## Bos taurus WDR37, WD repeat-containing protein 37 [A0ABI0NSG5]

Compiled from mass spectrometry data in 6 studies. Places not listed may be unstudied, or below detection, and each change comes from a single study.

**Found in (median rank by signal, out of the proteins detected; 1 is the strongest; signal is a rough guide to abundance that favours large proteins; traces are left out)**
- cerebral cortex  rank 600 of 1200 (1 study)
- kidney  rank 2200 of 5200 (1 study)
- arcuate nucleus  rank 2200 of 4300 (1 study)
- granulosa cells  rank 2300 of 4100 (1 study)
- anterior pituitary  rank 2400 of 3800 (1 study)

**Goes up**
- primary bovine myoblast lines derived from skeletal muscle and expanded in culture | conventional differentiation medium vs undifferentiated myoblasts in myoblast medium | 1.7× (n=2)